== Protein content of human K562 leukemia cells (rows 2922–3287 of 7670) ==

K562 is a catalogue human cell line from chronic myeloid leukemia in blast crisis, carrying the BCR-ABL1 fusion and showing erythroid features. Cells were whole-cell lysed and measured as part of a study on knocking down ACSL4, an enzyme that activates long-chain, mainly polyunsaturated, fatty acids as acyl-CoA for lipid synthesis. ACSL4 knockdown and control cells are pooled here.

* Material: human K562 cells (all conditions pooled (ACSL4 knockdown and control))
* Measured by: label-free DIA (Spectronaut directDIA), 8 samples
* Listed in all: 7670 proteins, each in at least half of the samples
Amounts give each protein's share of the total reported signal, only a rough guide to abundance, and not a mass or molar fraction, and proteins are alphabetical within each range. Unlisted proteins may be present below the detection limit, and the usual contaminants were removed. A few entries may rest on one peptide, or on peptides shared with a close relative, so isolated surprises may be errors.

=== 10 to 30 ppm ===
* ABHD10, Palmitoyl-protein thioesterase ABHD10, mitochondrial
* ABHD16A, Phosphatidylserine lipase ABHD16A
* ABRAXAS2, BRISC complex subunit Abraxas 2
* ACSF3, Malonate--CoA ligase ACSF3, mitochondrial
* ADO, 2-aminoethanethiol dioxygenase
* AGAP3, Arf-GAP with GTPase, ANK repeat and PH domain-containing protein 3
* AGPAT1, 1-acyl-sn-glycerol-3-phosphate acyltransferase alpha
* AGPAT5, 1-acyl-sn-glycerol-3-phosphate acyltransferase epsilon
* AHCYL1, S-adenosylhomocysteine hydrolase-like protein 1
* ANAPC5, Anaphase-promoting complex subunit 5
* ANKRD28, Serine/threonine-protein phosphatase 6 regulatory ankyrin repeat subunit A
* ANKZF1, tRNA endonuclease ANKZF1
* AP1S1, AP-1 complex subunit sigma-1A
* AP1S2, AP-1 complex subunit sigma-2
* AP2A2, AP-2 complex subunit alpha-2
* AP3B2, AP-3 complex subunit beta-2
* APOBEC3F, DNA dC->dU-editing enzyme APOBEC-3F
* ARAF, Serine/threonine-protein kinase A-Raf
* ARHGAP12, Rho GTPase-activating protein 12
* ARID2, AT-rich interactive domain-containing protein 2
* ARID3A, AT-rich interactive domain-containing protein 3A
* ARIH2, E3 ubiquitin-protein ligase ARIH2
* ARMC10, Armadillo repeat-containing protein 10
* ASCC1, Activating signal cointegrator 1 complex subunit 1
* ASPSCR1, Tether containing UBX domain for GLUT4
* ATAD1, Outer mitochondrial transmembrane helix translocase
* ATG16L1, Autophagy-related protein 16-1
* ATG9A, Autophagy-related protein 9A
* ATP5F1D, ATP synthase F(1) complex subunit delta, mitochondrial
* ATP6AP2, Renin receptor
* AVL9, Late secretory pathway protein AVL9 homolog
* BAIAP2L1, BAR/IMD domain-containing adapter protein 2-like 1
* BAZ1A, Bromodomain adjacent to zinc finger domain protein 1A
* BCAT2, Branched-chain-amino-acid aminotransferase, mitochondrial
* BCR, Breakpoint cluster region protein
* BPGM, Bisphosphoglycerate mutase
* BRCC3, Lys-63-specific deubiquitinase BRCC36
* BRI3BP, BRI3-binding protein
* BUD13, BUD13 homolog
* C19orf53, Leydig cell tumor 10 kDa protein homolog
* C2orf49, Ashwin
* C8orf34, Uncharacterized protein C8orf34
* CASP6, Caspase-6
* CASP9, Caspase-9
* CC2D1B, Coiled-coil and C2 domain-containing protein 1B
* CCDC25, Coiled-coil domain-containing protein 25
* CCDC50, Coiled-coil domain-containing protein 50
* CCDC83, Coiled-coil domain-containing protein 83
* CCDC93, Coiled-coil domain-containing protein 93
* CCZ1B/CCZ1, Vacuolar fusion protein CCZ1 homolog B
* CDC42BPA, Serine/threonine-protein kinase MRCK alpha
* CDK12, Cyclin-dependent kinase 12
* CDK5RAP1, Mitochondrial tRNA methylthiotransferase CDK5RAP1
* CDKN2AIP, CDKN2A-interacting protein
* CELF1, CUGBP Elav-like family member 1
* CENPF, Centromere protein F
* CETN2, Centrin-2
* CGGBP1, CGG triplet repeat-binding protein 1
* CHCHD7, Coiled-coil-helix-coiled-coil-helix domain-containing protein 7
* CHMP1B, Charged multivesicular body protein 1b
* CLEC16A, Protein CLEC16A
* CLIC4, Chloride intracellular channel protein 4
* CLPP, ATP-dependent Clp protease proteolytic subunit, mitochondrial
* CMIP, C-Maf-inducing protein
* CNOT10, CCR4-NOT transcription complex subunit 10
* CNOT11, CCR4-NOT transcription complex subunit 11
* CNOT4, CCR4-NOT transcription complex subunit 4
* COQ8A, Atypical kinase COQ8A, mitochondrial
* COX5B, Cytochrome c oxidase subunit 5B, mitochondrial
* COX7A2L, Cytochrome c oxidase subunit 7A2-like, mitochondrial
* CPD, Carboxypeptidase D
* CPNE2, Copine-2
* CREG1, Protein CREG1
* CSTF2, Cleavage stimulation factor subunit 2
* CTNNA1, Catenin alpha-1
* CUTA, Protein CutA
* CYP24A1, 1,25-dihydroxyvitamin D(3) 24-hydroxylase, mitochondrial
* DAXX, Death domain-associated protein 6
* DBR1, Lariat debranching enzyme
* DCAF13, DDB1- and CUL4-associated factor 13
* DDX55, ATP-dependent RNA helicase DDX55
* DHRS4, Dehydrogenase/reductase SDR family member 4
* DHX33, ATP-dependent RNA helicase DHX33
* DNAJC1, DnaJ homolog subfamily C member 1
* DNAJC10, DnaJ homolog subfamily C member 10
* DNAJC21, DnaJ homolog subfamily C member 21
* DNASE2, Deoxyribonuclease-2-alpha
* DOCK8, Dedicator of cytokinesis protein 8
* DOK1, Docking protein 1
* DOK3, Docking protein 3
* DPM3, Dolichol-phosphate mannosyltransferase subunit 3
* DPP9, Dipeptidyl peptidase 9
* DYNLL2, Dynein light chain 2, cytoplasmic
* EHBP1L1, EH domain-binding protein 1-like protein 1
* ELOC, Elongin-C
* EMC3, ER membrane protein complex subunit 3
* EP300, Histone acetyltransferase p300
* EPM2A, Laforin, isoform 9
* ERCC3, General transcription and DNA repair factor IIH helicase/translocase subunit XPB
* ERGIC1, Endoplasmic reticulum-Golgi intermediate compartment protein 1
* EZH2, Histone-lysine N-methyltransferase EZH2
* FAM133B, Protein FAM133B
* FARS2, Phenylalanine--tRNA ligase, mitochondrial
* FMC1, Protein FMC1 homolog
* FOXK2, Forkhead box protein K2
* FTO, Alpha-ketoglutarate-dependent dioxygenase FTO
* G6PC3, Glucose-6-phosphatase 3
* GABPA, GA-binding protein alpha chain
* GALC, Galactocerebrosidase
* GALNT1, Polypeptide N-acetylgalactosaminyltransferase 1
* GALNT7, N-acetylgalactosaminyltransferase 7
* GAN, Gigaxonin
* GATB, Glutamyl-tRNA(Gln) amidotransferase subunit B, mitochondrial
* GBF1, Golgi-specific brefeldin A-resistance guanine nucleotide exchange factor 1
* GGPS1, Geranylgeranyl pyrophosphate synthase
* GIT1, ARF GTPase-activating protein GIT1
* GMFB, Glia maturation factor beta
* GNL3L, Guanine nucleotide-binding protein-like 3-like protein
* GOLGA3, Golgin subfamily A member 3
* GOLPH3, Golgi phosphoprotein 3
* GOLT1B, Vesicle transport protein GOT1B
* GORASP2, Golgi reassembly-stacking protein 2
* GPATCH2, G patch domain-containing protein 2
* GPATCH4, G patch domain-containing protein 4
* GPR89A/GPR89B, Golgi pH regulator A
* GRPEL1, GrpE protein homolog 1, mitochondrial
* GSDMA, Gasdermin-A
* GSE1, Genetic suppressor element 1
* GTF2E2, Transcription initiation factor IIE subunit beta
* GTSF1, Gametocyte-specific factor 1
* HCLS1, Hematopoietic lineage cell-specific protein
* HDGFL2, Hepatoma-derived growth factor-related protein 2
* HERC4, Probable E3 ubiquitin-protein ligase HERC4
* HIF1AN, Hypoxia-inducible factor 1-alpha inhibitor
* HIRIP3, HIRA-interacting protein 3
* HMGCL, Hydroxymethylglutaryl-CoA lyase, mitochondrial
* IGBP1, Immunoglobulin-binding protein 1
* INTS3, Integrator complex subunit 3
* INTS4, Integrator complex subunit 4
* ITPR3, Inositol 1,4,5-trisphosphate-gated calcium channel ITPR3
* KCTD20, BTB/POZ domain-containing protein KCTD20
* KGD4, Alpha-ketoglutarate dehydrogenase component 4
* KIAA2013, Uncharacterized protein KIAA2013
* KIF14, Kinesin-like protein KIF14
* KYAT1, Kynurenine--oxoglutarate transaminase 1
* LAGE3, EKC/KEOPS complex subunit LAGE3
* LCP2, Lymphocyte cytosolic protein 2
* LEMD2, LEM domain-containing protein 2
* LNPEP, Leucyl-cystinyl aminopeptidase
* LOXL3, Lysyl oxidase homolog 3
* LPCAT1, Lysophosphatidylcholine acyltransferase 1
* LRRFIP2, Leucine-rich repeat flightless-interacting protein 2
* LSM1, U6 snRNA-associated Sm-like protein LSm1
* LSM14B, Protein LSM14 homolog B
* MAD1L1, Mitotic spindle assembly checkpoint protein MAD1
* MAFG, Transcription factor MafG
* MAGT1, Dolichyl-diphosphooligosaccharide--protein glycosyltransferase subunit MAGT1
* MANF, Mesencephalic astrocyte-derived neurotrophic factor
* MAP1A, Microtubule-associated protein 1A
* MAP2K7, Dual specificity mitogen-activated protein kinase kinase 7
* MARCKSL1, MARCKS-related protein
* MCMBP, Mini-chromosome maintenance complex-binding protein
* MED14, Mediator of RNA polymerase II transcription subunit 14
* MED20, Mediator of RNA polymerase II transcription subunit 20
* METTL16, RNA N(6)-adenosine-methyltransferase METTL16
* METTL9, Protein-L-histidine N-pros-methyltransferase
* MLH1, DNA mismatch repair protein Mlh1
* MLXIP, MLX-interacting protein
* MMAB, Corrinoid adenosyltransferase MMAB
* MOB2, MOB kinase activator 2
* MORF4L1, Mortality factor 4-like protein 1
* MPHOSPH10, U3 small nucleolar ribonucleoprotein protein MPP10
* MRGBP, MRG/MORF4L-binding protein
* MRPL20, Large ribosomal subunit protein bL20m
* MRPL27, Large ribosomal subunit protein bL27m
* MRPL28, Large ribosomal subunit protein bL28m
* MRPL9, Large ribosomal subunit protein bL9m
* MRPS14, Small ribosomal subunit protein uS14m
* MRPS26, Small ribosomal subunit protein mS26
* MRPS35, Small ribosomal subunit protein mS35
* MSH3, DNA mismatch repair protein Msh3
* MT-ND2, NADH-ubiquinone oxidoreductase chain 2
* MVB12A, Multivesicular body subunit 12A
* MYD88, Myeloid differentiation primary response protein MyD88
* MYO1D, Unconventional myosin-Id
* NADSYN1, Glutamine-dependent NAD(+) synthetase
* NCAPG2, Condensin-2 complex subunit G2
* NDC80, Kinetochore protein NDC80 homolog
* NDUFA12, NADH dehydrogenase [ubiquinone] 1 alpha subcomplex subunit 12
* NDUFAF4, NADH dehydrogenase [ubiquinone] 1 alpha subcomplex assembly factor 4
* NDUFAF7, Protein arginine methyltransferase NDUFAF7, mitochondrial
* NDUFB6, NADH dehydrogenase [ubiquinone] 1 beta subcomplex subunit 6
* NDUFV2, NADH dehydrogenase [ubiquinone] flavoprotein 2, mitochondrial
* NEK7, Serine/threonine-protein kinase Nek7
* NEK9, Serine/threonine-protein kinase Nek9
* NELFCD, Negative elongation factor C/D
* NFS1, Cysteine desulfurase
* NIPSNAP1, Protein NipSnap homolog 1
* NIT1, Deaminated glutathione amidase
* NKAP, NF-kappa-B-activating protein
* NMNAT1, Nicotinamide/nicotinic acid mononucleotide adenylyltransferase 1
* NOL8, Nucleolar protein 8
* NOP10, H/ACA ribonucleoprotein complex subunit 3
* NR2C2AP, Nuclear receptor 2C2-associated protein
* NT5C3A, Cytosolic 5'-nucleotidase 3A
* NUB1, NEDD8 ultimate buster 1
* NUF2, Kinetochore protein Nuf2
* NXN, Nucleoredoxin
* OBSCN, Obscurin
* ORC4, Origin recognition complex subunit 4
* ORMDL2, ORM1-like protein 2
* OSTF1, Osteoclast-stimulating factor 1
* OXNAD1, Oxidoreductase NAD-binding domain-containing protein 1
* OXSM, 3-oxoacyl-[acyl-carrier-protein] synthase, mitochondrial
* PAK4, Serine/threonine-protein kinase PAK 4
* PARVB, Beta-parvin
* PCF11, Pre-mRNA cleavage complex 2 protein Pcf11
* PCID2, PCI domain-containing protein 2
* PDCD2L, Programmed cell death protein 2-like
* PDCD5, Programmed cell death protein 5
* PDIA5, Protein disulfide-isomerase A5
* PDPR, Pyruvate dehydrogenase phosphatase regulatory subunit, mitochondrial
* PEX11B, Peroxisomal membrane protein 11B
* PFDN6, Prefoldin subunit 6
* PGM1, Phosphoglucomutase-1
* PHC2, Polyhomeotic-like protein 2
* PHKB, Phosphorylase b kinase regulatory subunit beta
* PHPT1, 14 kDa phosphohistidine phosphatase
* PIAS4, E3 SUMO-protein ligase PIAS4
* PIGK, GPI-anchor transamidase
* PIK3C3, Phosphatidylinositol 3-kinase catalytic subunit type 3
* PITPNA, Phosphatidylinositol transfer protein alpha isoform
* PITPNM2, Membrane-associated phosphatidylinositol transfer protein 2
* PITRM1, Presequence protease, mitochondrial
* PKMYT1, Membrane-associated tyrosine- and threonine-specific cdc2-inhibitory kinase
* PLOD2, Procollagen-lysine,2-oxoglutarate 5-dioxygenase 2
* PMVK, Phosphomevalonate kinase
* PODXL, Podocalyxin
* POGZ, Pogo transposable element with ZNF domain
* POLD3, DNA polymerase delta subunit 3
* POLE, DNA polymerase epsilon catalytic subunit A
* POLR1F, DNA-directed RNA polymerase I subunit RPA43
* POM121C, Nuclear envelope pore membrane protein POM 121C
* POP7, Ribonuclease P protein subunit p20
* PPP1R14B, Protein phosphatase 1 regulatory subunit 14B
* PPP2R1B, Serine/threonine-protein phosphatase 2A 65 kDa regulatory subunit A beta isoform
* PPP6C, Serine/threonine-protein phosphatase 6 catalytic subunit
* PRPF38B, Pre-mRNA-splicing factor 38B
* PRPF39, Pre-mRNA-processing factor 39
* PRUNE1, Exopolyphosphatase PRUNE1
* PSMG4, Proteasome assembly chaperone 4
* PSTPIP2, Proline-serine-threonine phosphatase-interacting protein 2
* PTCD1, Pentatricopeptide repeat-containing protein 1, mitochondrial
* PTGR2, Prostaglandin reductase 2
* PTK2, Focal adhesion kinase 1
* PTK2B, Protein-tyrosine kinase 2-beta
* PTP4A2, Protein tyrosine phosphatase type IVA 2
* PTPN12, Tyrosine-protein phosphatase non-receptor type 12
* PTPN2, Tyrosine-protein phosphatase non-receptor type 2
* PTPN7, Tyrosine-protein phosphatase non-receptor type 7
* PUM3, Pumilio homolog 3
* PUS7L, Pseudouridylate synthase PUS7L
* PYCARD, Apoptosis-associated speck-like protein containing a CARD
* PYGB, Glycogen phosphorylase, brain form
* QTRT2, Queuine tRNA-ribosyltransferase accessory subunit 2
* RAB18, Ras-related protein Rab-18
* RAB22A, Ras-related protein Rab-22A
* RAB35, Ras-related protein Rab-35
* RABGGTA, Geranylgeranyl transferase type-2 subunit alpha
* RABL3, Rab-like protein 3
* RAP1GDS1, Rap1 GTPase-GDP dissociation stimulator 1
* RBBP6, E3 ubiquitin-protein ligase RBBP6
* RBBP8, DNA endonuclease RBBP8
* RBM3, RNA-binding protein 3
* RBM7, RNA-binding protein 7
* RCL1, RNA 3'-terminal phosphate cyclase-like protein
* RCSD1, CapZ-interacting protein
* RDH10, Retinol dehydrogenase 10
* REEP5, Receptor expression-enhancing protein 5
* REFSEQ:XP_001252647, taurus) similar to endopin 2B
* REPS1, RalBP1-associated Eps domain-containing protein 1
* RIOX2, Ribosomal oxygenase 2
* RNASEH2B, Ribonuclease H2 subunit B
* RPUSD2, Pseudouridylate synthase RPUSD2
* RRAGB, Ras-related GTP-binding protein B
* RREB1, Ras-responsive element-binding protein 1
* S100A13, Protein S100-A13
* SAAL1, Protein SAAL1
* SATB2, DNA-binding protein SATB2
* SCO2, Protein SCO2 homolog, mitochondrial
* SEC23A, Protein transport protein Sec23A
* SENP3, Sentrin-specific protease 3
* SFXN2, Sideroflexin-2
* SIN3A, Paired amphipathic helix protein Sin3a
* SIRT5, NAD-dependent protein deacylase sirtuin-5, mitochondrial
* SKA1, SKA complex subunit 1
* SLC27A2, Long-chain fatty acid transport protein 2
* SLC27A4, Long-chain fatty acid transport protein 4
* SLC30A7, Zinc transporter 7
* SMAD1, Mothers against decapentaplegic homolog 1
* SMAD3, Mothers against decapentaplegic homolog 3
* SMC6, Structural maintenance of chromosomes protein 6
* SMYD3, Histone-lysine N-methyltransferase SMYD3
* SNF8, Vacuolar-sorting protein SNF8
* SNX15, Sorting nexin-15
* SPAST, Spastin
* SPNS1, Protein spinster homolog 1
* SPTB, Spectrin beta chain, erythrocytic
* SPTLC2, Serine palmitoyltransferase 2
* SRFBP1, Serum response factor-binding protein 1
* SSU72, RNA polymerase II subunit A C-terminal domain phosphatase SSU72
* STK3, Serine/threonine-protein kinase 3
* STRN4, Striatin-4
* SULT1A3/SULT1A4, Sulfotransferase 1A3
* SURF2, Surfeit locus protein 2
* SUZ12, Polycomb protein SUZ12
* Tax_Id=9606
* TBC1D5, TBC1 domain family member 5
* TIMM17B, Mitochondrial import inner membrane translocase subunit Tim17-B
* TIMP1, Metalloproteinase inhibitor 1
* TINF2, TERF1-interacting nuclear factor 2
* TKFC, Triokinase/FMN cyclase
* TMED4, Transmembrane emp24 domain-containing protein 4
* TMED7, Transmembrane emp24 domain-containing protein 7
* TMEM165, Putative divalent cation/proton antiporter TMEM165
* TMEM184C, Transmembrane protein 184C
* TMEM38B, Trimeric intracellular cation channel type B
* TPT1, Translationally-controlled tumor protein
* TRIM27, Zinc finger protein RFP
* TRIM65, E3 ubiquitin-protein ligase TRIM65
* TRIP10, Cdc42-interacting protein 4
* TRIP4, Activating signal cointegrator 1
* TRIR, Telomerase RNA component interacting RNase
* TSPYL5, Testis-specific Y-encoded-like protein 5
* TUBB2B, Tubulin beta-2B chain
* TUBGCP4, Gamma-tubulin complex component 4
* TXNDC11, Thioredoxin domain-containing protein 11
* UBAP2, Ubiquitin-associated protein 2
* UBE2D2, Ubiquitin-conjugating enzyme E2 D2
* UBE2D4, Ubiquitin-conjugating enzyme E2 D4
* UBE2Q2, Ubiquitin-conjugating enzyme E2 Q2
* UBE2R2, Ubiquitin-conjugating enzyme E2 R2
* UQCRB, Cytochrome b-c1 complex subunit 7
* URI1, Unconventional prefoldin RPB5 interactor 1
* USP4, Ubiquitin carboxyl-terminal hydrolase 4
* USP8, Ubiquitin carboxyl-terminal hydrolase 8
* VAC14, Protein VAC14 homolog
* VAMP8, Vesicle-associated membrane protein 8
* VPS52, Vacuolar protein sorting-associated protein 52 homolog
* WAC, WW domain-containing adapter protein with coiled-coil
* WASH3P/WASH2P, Putative WAS protein family homolog 3
* WDR48, WD repeat-containing protein 48
* WDR6, tRNA (34-2'-O)-methyltransferase regulator WDR6
* WDR74, WD repeat-containing protein 74
* WIPF1, WAS/WASL-interacting protein family member 1
* YIPF4, Protein YIPF4
* YLPM1, YLP motif-containing protein 1
* ZC3H13, Zinc finger CCCH domain-containing protein 13
* ZC3H4, Zinc finger CCCH domain-containing protein 4
* ZC3HC1, Zinc finger C3HC-type protein 1
* ZCCHC10, Zinc finger CCHC domain-containing protein 10
* ZFPM1, Zinc finger protein ZFPM1
* ZMYND8, MYND-type zinc finger-containing chromatin reader ZMYND8
* ZNF428, Zinc finger protein 428
* ZNF592, Zinc finger protein 592
* ZNHIT2, Zinc finger HIT domain-containing protein 2